## LOC123191463, AIG1-type G domain-containing protein in Triticum aestivum

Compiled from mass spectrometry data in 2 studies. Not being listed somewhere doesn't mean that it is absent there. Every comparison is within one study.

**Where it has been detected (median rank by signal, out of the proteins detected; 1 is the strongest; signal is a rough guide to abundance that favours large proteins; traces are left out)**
* root [no. 3200 of 6100 (1 study)]
* leaf [no. 2700 of 4100 (1 study)]

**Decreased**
* drought (20% PEG-6000, 8 days) vs control [leaves of hydroponically grown wheat seedlings (cultivar Leningradskaya 6)]: 1.5x (n=3)